Title: yhaO Uncharacterized metallophosphoesterase YhaO, Bacillus subtilis

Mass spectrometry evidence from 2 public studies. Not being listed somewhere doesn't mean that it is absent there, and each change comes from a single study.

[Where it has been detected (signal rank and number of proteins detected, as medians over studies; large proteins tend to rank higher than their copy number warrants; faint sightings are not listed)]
- cultured cells: #1000 of 1700 (1 study)

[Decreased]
- 20 h vs 8 h of biofilm growth [pellicle biofilm of Bacillus subtilis NCIB 3610]: 1.7× (n=3)
- 32 h vs 8 h of biofilm growth [pellicle biofilm of Bacillus subtilis NCIB 3610]: 2.9× (n=3)